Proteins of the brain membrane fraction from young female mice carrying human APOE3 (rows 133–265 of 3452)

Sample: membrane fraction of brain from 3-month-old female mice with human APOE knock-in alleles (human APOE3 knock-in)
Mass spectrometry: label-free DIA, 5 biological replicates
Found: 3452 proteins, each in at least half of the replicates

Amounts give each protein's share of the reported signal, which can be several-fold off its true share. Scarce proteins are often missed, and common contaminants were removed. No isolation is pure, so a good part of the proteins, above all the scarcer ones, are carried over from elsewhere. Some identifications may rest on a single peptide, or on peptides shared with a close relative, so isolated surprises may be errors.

rank	gene_name	accession	protein_name	share (ppm)	detected_in	annotated_in
133	Septin7	O55131	Septin-7	1200	5/5	cytoplasm and chromosome
134	Atp2b2	Q9R0K7	Plasma membrane calcium-transporting ATPase 2	1200	5/5	cell membrane and apical cell membrane
135	Uqcrb	Q9D855	Cytochrome b-c1 complex subunit 7	1200	5/5	mitochondrion
136	Mapt	P10637	Microtubule-associated protein tau	1200	5/5	cytoplasm and cytosol
137	Camk2b	P28652	Calcium/calmodulin-dependent protein kinase type II subunit beta	1200	5/5	cytoplasm and cytoskeleton
138	Idh3a	Q9D6R2	Isocitrate dehydrogenase [NAD] subunit alpha, mitochondrial	1200	5/5	mitochondrion
139	Sfxn3	Q91V61	Sideroflexin-3	1200	5/5	mitochondrion
140	Gnai2	P08752	Guanine nucleotide-binding protein G(i) subunit alpha-2	1200	5/5	cytoplasm and cytoskeleton
141	Sdhb	Q9CQA3	Succinate dehydrogenase [ubiquinone] iron-sulfur subunit, mitochondrial	1200	5/5	mitochondrion
142	Bdh1	Q80XN0	D-beta-hydroxybutyrate dehydrogenase, mitochondrial	1100	5/5	mitochondrion
143	Hnrnpa3	Q8BG05	Heterogeneous nuclear ribonucleoprotein A3	1100	5/5	nucleus
144	H1-0	P10922	Histone H1.0	1100	5/5	nucleus and chromosome
145	Omg	Q63912	Oligodendrocyte-myelin glycoprotein	1100	5/5	cell membrane
146	Hba	P01942	Hemoglobin subunit alpha	1100	5/5	
147	Ndufa13	Q9ERS2	NADH dehydrogenase [ubiquinone] 1 alpha subcomplex subunit 13	1100	5/5	mitochondrion and nucleus
148	Syt5	Q9R0N5	Synaptotagmin-5	1100	5/5	cytoplasmic vesicle and secretory vesicle
149	Ntm	Q99PJ0	Neurotrimin	1100	5/5	cell membrane
150	Slc3a2	P10852	Amino acid transporter heavy chain SLC3A2	1100	5/5	apical cell membrane and cell membrane
151	Rab1a	P62821	Ras-related protein Rab-1A	1100	5/5	Golgi and endoplasmic reticulum
152	Atp2b1	G5E829	Plasma membrane calcium-transporting ATPase 1	1100	5/5	cell membrane and basolateral cell membrane
153	Macroh2a1	Q9QZQ8	Core histone macro-H2A.1	1100	5/5	nucleus and chromosome
154	Atp1a4	Q9WV27	Sodium/potassium-transporting ATPase subunit alpha-4	1000	5/5	cell membrane
155	Ndufs3	Q9DCT2	NADH dehydrogenase [ubiquinone] iron-sulfur protein 3, mitochondrial	1000	5/5	mitochondrion
156	Cycs	P62897	Cytochrome c, somatic	1000	5/5	mitochondrion
157	H1-3	P43277	Histone H1.3	1000	5/5	nucleus and chromosome
158	Cadm3	Q99N28	Cell adhesion molecule 3	990	5/5	cell membrane and cell junction
159	Dlat	Q8BMF4	Dihydrolipoyllysine-residue acetyltransferase component of pyruvate dehydrogenase complex, mitochondrial	980	5/5	mitochondrion
160	Dld	O08749	Dihydrolipoyl dehydrogenase, mitochondrial	980	5/5	mitochondrion and nucleus
161	Ldhb	P16125	L-lactate dehydrogenase B chain	970	5/5	cytoplasm and mitochondrion
162	Ndufb10	Q9DCS9	NADH dehydrogenase [ubiquinone] 1 beta subcomplex subunit 10	970	5/5	mitochondrion
163	Gmpr	Q9DCZ1	GMP reductase 1	960	5/5	
164	Napb	P28663	Beta-soluble NSF attachment protein	960	5/5	membrane
165	Hk2	O08528	Hexokinase-2	960	5/5	mitochondrion and cytoplasm
166	Ndufa10	Q99LC3	NADH dehydrogenase [ubiquinone] 1 alpha subcomplex subunit 10, mitochondrial	950	5/5	mitochondrion
167	Uqcrfs1	Q9CR68	Cytochrome b-c1 complex subunit Rieske, mitochondrial	940	5/5	mitochondrion
168	Vim	P20152	Vimentin	940	5/5	cytoplasm and cytoskeleton
169	Sod2	P09671	Superoxide dismutase [Mn], mitochondrial	940	5/5	mitochondrion
170	Nefh	P19246	Neurofilament heavy polypeptide	940	5/5	cytoplasm and cytoskeleton
171	Ap2a2	P17427	AP-2 complex subunit alpha-2	930	5/5	cell membrane and membrane
172	Glud1	P26443	Glutamate dehydrogenase 1, mitochondrial	930	5/5	mitochondrion and endoplasmic reticulum
173	Ndufb5	Q9CQH3	NADH dehydrogenase [ubiquinone] 1 beta subcomplex subunit 5, mitochondrial	930	5/5	mitochondrion
174	Vamp2	P63044	Vesicle-associated membrane protein 2	910	5/5	cytoplasmic vesicle and secretory vesicle
175	Glul	P15105	Glutamine synthetase	910	5/5	cytoplasm and cytosol
176	Ndufs7	Q9DC70	NADH dehydrogenase [ubiquinone] iron-sulfur protein 7, mitochondrial	900	5/5	mitochondrion
177	Atp2b4	Q6Q477	Plasma membrane calcium-transporting ATPase 4	900	5/5	membrane and cell projection
178	Eno1	P17182	Alpha-enolase	890	5/5	cytoplasm and cell membrane
179	Rab37	Q9JKM7	Ras-related protein Rab-37	890	4/5	cytoplasmic vesicle and cell projection
180	Ndufa8	Q9DCJ5	NADH dehydrogenase [ubiquinone] 1 alpha subcomplex subunit 8	890	5/5	mitochondrion
181	Slc6a1	P31648	Sodium- and chloride-dependent GABA transporter 1	890	5/5	cell membrane and presynapse
182	Septin5	Q9Z2Q6	Septin-5	880	5/5	cytoplasm and cytoskeleton
183	Slc12a5	Q91V14	Solute carrier family 12 member 5	880	5/5	cell membrane and cell projection
184	Map1a	Q9QYR6	Microtubule-associated protein 1A	870	5/5	cytoplasm and cytoskeleton
185	Rab10	P61027	Ras-related protein Rab-10	860	5/5	cytoplasmic vesicle membrane and Golgi
186	Cyb5b	Q9CQX2	Cytochrome b5 type B	860	5/5	mitochondrion
187	Dpysl4	O35098	Dihydropyrimidinase-related protein 4	850	5/5	cytoplasm
188	Ogdh	Q60597	2-oxoglutarate dehydrogenase complex component E1	830	5/5	mitochondrion and nucleus
189	Napa	Q9DB05	Alpha-soluble NSF attachment protein	830	5/5	cell membrane
190	Sdha	Q8K2B3	Succinate dehydrogenase [ubiquinone] flavoprotein subunit, mitochondrial	830	5/5	mitochondrion
191	Ndufa9	Q9DC69	NADH dehydrogenase [ubiquinone] 1 alpha subcomplex subunit 9, mitochondrial	830	5/5	mitochondrion
192	Ndufa12	Q7TMF3	NADH dehydrogenase [ubiquinone] 1 alpha subcomplex subunit 12	820	5/5	mitochondrion
193	Phb1	P67778	Prohibitin 1	810	5/5	mitochondrion and nucleus
194	Septin4	P28661	Septin-4	800	5/5	cytoplasm and cell projection
195	Tnr	Q8BYI9	Tenascin-R	800	5/5	secreted and extracellular space
196	Cisd1	Q91WS0	CDGSH iron-sulfur domain-containing protein 1	790	5/5	mitochondrion
197	Ndufs4	Q9CXZ1	NADH dehydrogenase [ubiquinone] iron-sulfur protein 4, mitochondrial	790	5/5	mitochondrion
198	Ndufb8	Q9D6J5	NADH dehydrogenase [ubiquinone] 1 beta subcomplex subunit 8, mitochondrial	790	5/5	mitochondrion
199	Cd47	Q61735	Leukocyte surface antigen CD47	780	5/5	cell membrane
200	Map6	Q7TSJ2	Microtubule-associated protein 6	780	5/5	cytoplasm and cytoskeleton
201	Ndufv1	Q91YT0	NADH dehydrogenase [ubiquinone] flavoprotein 1, mitochondrial	770	5/5	mitochondrion
202	Uqcrq	Q9CQ69	Cytochrome b-c1 complex subunit 8	770	5/5	mitochondrion
203	Capza2	P47754	F-actin-capping protein subunit alpha-2	770	5/5	
204	Ncald	Q91X97	Neurocalcin-delta	770	5/5	
205	Got1	P05201	Aspartate aminotransferase, cytoplasmic	760	5/5	cytoplasm
206	Phb2	O35129	Prohibitin-2	760	5/5	mitochondrion and cytoplasm
207	Atp6v0c	P63082	V-type proton ATPase 16 kDa proteolipid subunit c	760	5/5	cytoplasmic vesicle and clathrin-coated vesicle membrane
208	Nipsnap1	O55125	Protein NipSnap homolog 1	740	5/5	mitochondrion
209	Actn1	Q7TPR4	Alpha-actinin-1	740	5/5	cytoplasm and cytoskeleton
210	Tppp	Q7TQD2	Tubulin polymerization-promoting protein	730	5/5	Golgi and cytoplasm
211	Ap2a1	P17426	AP-2 complex subunit alpha-1	730	5/5	cell membrane and membrane
212	Napg	Q9CWZ7	Gamma-soluble NSF attachment protein	730	5/5	membrane and Golgi
213	Add1	Q9QYC0	Alpha-adducin	720	5/5	cytoplasm and cytoskeleton
214	Ndufb11	O09111	NADH dehydrogenase [ubiquinone] 1 beta subcomplex subunit 11, mitochondrial	720	5/5	mitochondrion
215	Hnrnpa1	P49312	Heterogeneous nuclear ribonucleoprotein A1	720	5/5	nucleus and cytoplasm
216	Pacs1	Q8K212	Phosphofurin acidic cluster sorting protein 1	720	5/5	Golgi
217	Pgk1	P09411	Phosphoglycerate kinase 1	720	5/5	cytoplasm and cytosol
218	Slc4a4	O88343	Electrogenic sodium bicarbonate cotransporter 1	720	5/5	basolateral cell membrane and cell membrane
219	Ap2b1	Q9DBG3	AP-2 complex subunit beta	710	5/5	cell membrane and membrane
220	Arpc4	P59999	Actin-related protein 2/3 complex subunit 4	710	5/5	cytoplasm and cytoskeleton
221	Atp5me	Q06185	ATP synthase F(0) complex subunit e, mitochondrial	700	5/5	mitochondrion
222	Auh	Q9JLZ3	Methylglutaconyl-CoA hydratase, mitochondrial	700	5/5	mitochondrion
223	Fh	P97807	Fumarate hydratase, mitochondrial	700	5/5	mitochondrion and cytoplasm
224	Hsp90aa1	P07901	Heat shock protein HSP 90-alpha	700	5/5	nucleus and cytoplasm
225	Rtn4	Q99P72	Reticulon-4	700	5/5	endoplasmic reticulum and cell membrane
226	Ndufc2	Q9CQ54	NADH dehydrogenase [ubiquinone] 1 subunit C2	700	5/5	mitochondrion
227	Hspa9	P38647	Stress-70 protein, mitochondrial	690	5/5	mitochondrion and nucleus
228	Septin3	Q9Z1S5	Neuronal-specific septin-3	690	5/5	cytoplasm and cytoskeleton
229	Ndufb6	Q3UIU2	NADH dehydrogenase [ubiquinone] 1 beta subcomplex subunit 6	690	5/5	mitochondrion
230	Ndufs8	Q8K3J1	NADH dehydrogenase [ubiquinone] iron-sulfur protein 8, mitochondrial	680	5/5	mitochondrion
231	Syngap1	F6SEU4	Ras/Rap GTPase-activating protein SynGAP	680	5/5	membrane and synapse
232	Ank2	Q8C8R3	Ankyrin-2	680	5/5	cytoplasm and cytoskeleton
233	Negr1	Q80Z24	Neuronal growth regulator 1	670	5/5	cell membrane
234	Ndufa7	Q9Z1P6	NADH dehydrogenase [ubiquinone] 1 alpha subcomplex subunit 7	660	5/5	mitochondrion
235	Ndufb4	Q9CQC7	NADH dehydrogenase [ubiquinone] 1 beta subcomplex subunit 4	660	5/5	mitochondrion
236	Anxa5	P48036	Annexin A5	650	5/5	
237	Gpd2	Q64521	Glycerol-3-phosphate dehydrogenase, mitochondrial	650	5/5	mitochondrion
238	Acat1	Q8QZT1	Acetyl-CoA acetyltransferase, mitochondrial	650	5/5	mitochondrion
239	Pgam1	Q9DBJ1	Phosphoglycerate mutase 1	650	5/5	
240	Gnaz	O70443	Guanine nucleotide-binding protein G(z) subunit alpha	640	5/5	membrane
241	Atp2a2	O55143	Sarcoplasmic/endoplasmic reticulum calcium ATPase 2	640	5/5	endoplasmic reticulum and sarcoplasmic reticulum membrane
242	Apoo	Q9DCZ4	MICOS complex subunit Mic26	640	5/5	mitochondrion and endoplasmic reticulum
243	Srsf3	P84104	Serine/arginine-rich splicing factor 3	640	5/5	nucleus and cytoplasm
244	Ndufs2	Q91WD5	NADH dehydrogenase [ubiquinone] iron-sulfur protein 2, mitochondrial	640	5/5	mitochondrion
245	Hnrnpk	P61979	Heterogeneous nuclear ribonucleoprotein K	640	5/5	cytoplasm and nucleus
246	Eef1a1	P10126	Elongation factor 1-alpha 1	640	5/5	cytoplasm and nucleus
247	Slc25a22	Q9D6M3	Mitochondrial glutamate carrier 1	640	5/5	mitochondrion
248	Cplx1	P63040	Complexin-1	630	5/5	cytoplasm and cytosol
249	Atp6v1b1	Q91YH6	V-type proton ATPase subunit B, kidney isoform	630	5/5	apical cell membrane and basolateral cell membrane
250	Eno2	P17183	Gamma-enolase	630	5/5	cytoplasm and cell membrane
251	Pebp1	P70296	Phosphatidylethanolamine-binding protein 1	620	5/5	cytoplasm
252	Pgrmc1	O55022	Membrane-associated progesterone receptor component 1	620	5/5	microsome membrane and endoplasmic reticulum
253	Nme1	P15532	Nucleoside diphosphate kinase A	620	5/5	cytoplasm and nucleus
254	Tufm	Q8BFR5	Elongation factor Tu, mitochondrial	620	5/5	mitochondrion
255	Tpi1	P17751	Triosephosphate isomerase	610	5/5	cytoplasm
256	Stx1a	O35526	Syntaxin-1A	600	5/5	cytoplasmic vesicle and secretory vesicle
257	Rtn1	Q8K0T0	Reticulon-1	600	5/5	endoplasmic reticulum and Golgi
258	Hpcal1	P62748	Hippocalcin-like protein 1	600	5/5	membrane
259	Dpysl3	Q62188	Dihydropyrimidinase-related protein 3	600	5/5	cytoplasm and cell projection
260	Rab7a	P51150	Ras-related protein Rab-7a	600	5/5	cytoplasmic vesicle and phagosome membrane
261	Gja1	P23242	Gap junction alpha-1 protein	600	5/5	cell membrane and cell junction
262	Sv2a	Q9JIS5	Synaptic vesicle glycoprotein 2A	590	5/5	presynapse and cytoplasmic vesicle
263	Sh3gl2	Q62420	Endophilin-A1	590	5/5	cytoplasm and membrane
264	Slc17a7	Q3TXX4	Vesicular glutamate transporter 1	590	5/5	cytoplasmic vesicle and secretory vesicle
265	Map1b	P14873	Microtubule-associated protein 1B	590	5/5	cytoplasm and cytoskeleton